== Bos taurus Integrin beta-1 (ITGB1) ==

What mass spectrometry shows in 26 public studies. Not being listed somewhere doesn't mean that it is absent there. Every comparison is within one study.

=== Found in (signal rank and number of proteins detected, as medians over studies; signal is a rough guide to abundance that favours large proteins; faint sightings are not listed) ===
  testis — no. 120 of 4400 (1 study)
  cumulus cells — no. 120 of 2100 (1 study)
  4-6 cell embryo — no. 140 of 1600 (1 study)
  granulosa cells — no. 240 of 4100 (1 study)
  embryo — no. 210 of 1700 (1 study)
  kidney — no. 400 of 5200 (1 study)
  myoblasts — no. 410 of 4800 (1 study)
  corpus luteum — no. 250 of 1700 (1 study)
  8-12 cell embryo — no. 270 of 1600 (1 study)
  arcuate nucleus — no. 470 of 4300 (1 study)
  blastocyst — no. 380 of 2200 (2 studies, 140 to 630)
  rumen epithelium — no. 490 of 3000 (1 study)
  MDBK cells — no. 530 of 3100 (1 study)
  MDBK cells (Bos taurus with Caprine alphaherpesvirus 1) — no. 610 of 3100 (1 study)
  oocytes — no. 350 of 700 (2 studies, 210 to 480)
  anterior pituitary — no. 840 of 3800 (1 study)
  endometrial epithelial cells — no. 680 of 1700 (1 study)
  submandibular gland — no. 1900 of 3100 (1 study)

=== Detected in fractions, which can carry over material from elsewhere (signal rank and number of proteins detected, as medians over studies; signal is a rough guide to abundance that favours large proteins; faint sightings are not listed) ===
  BL20 cells, extracellular vesicles (Bos taurus with Theileria annulata) — no. 61 of 810 (1 study)
  blood serum, filter-retained particles — no. 140 of 1100 (1 study)
  lens cortex, insoluble fraction — no. 160 of 1200 (1 study)
  oviduct, decellularized extracellular matrix — no. 280 of 2500 (1 study)
  fetal bovine serum, small extracellular vesicles — no. 170 of 800 (1 study)
  uterine fluid, extracellular vesicles — no. 270 of 1600 (2 studies)
  rod outer segments, membranes — no. 380 of 2900 (1 study)
  ovarian medulla, decellularized extracellular matrix — no. 390 of 2200 (1 study)
  heart, mitochondria — no. 530 of 3500 (1 study)
  ovarian cortex, decellularized extracellular matrix — no. 410 of 1900 (1 study)
  endometrium, decellularized extracellular matrix — no. 440 of 1900 (1 study)

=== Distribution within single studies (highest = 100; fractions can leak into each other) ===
  oviduct decellularized extracellular matrix 100, ovarian medulla decellularized extracellular matrix 67, ovarian cortex decellularized extracellular matrix 52, endometrium decellularized extracellular matrix 45

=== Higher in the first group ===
  pregnancy month >7 vs month 1-2, in corpus luteum of German Fleckvieh dairy cows: 1.7× (n=8)

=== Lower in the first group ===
  heat inactivation after EV depletion vs no heat inactivation, in small extracellular vesicles isolated by ultracentrifugation from foetal bovine serum: 4× (n=3)
  heat inactivation after EV depletion vs heat inactivation before EV depletion, in small extracellular vesicles isolated by ultracentrifugation from foetal bovine serum: 5.1× (n=3)

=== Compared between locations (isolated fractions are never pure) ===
  endometrium vs oviduct, in Bos taurus decellularized extracellular matrix: 1.8× lower (n=10)
  outer cortex region 2 vs inner cortex, in insoluble fraction of lens cortex fiber cells from bovine lenses: 3.6× higher (n=4)